== Danio rerio dnajb11 – DnaJ homolog subfamily B member 11 ==

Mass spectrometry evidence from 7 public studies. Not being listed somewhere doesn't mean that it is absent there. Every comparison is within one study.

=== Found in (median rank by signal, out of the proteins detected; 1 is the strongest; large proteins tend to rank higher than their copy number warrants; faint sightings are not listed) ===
- embryo — #1500 of 3800 (1 study)
- sperm — #1800 of 4700 (1 study)
- endothelial cells — #1200 of 2000 (1 study)
- liver — #2000 of 5200 (1 study)
- larval trunk — #2300 of 5700 (1 study)
- PAC2 cells — #2400 of 6400 (1 study)
- atrium — #2600 of 5300 (1 study)
- ventricle — #3100 of 5000 (1 study)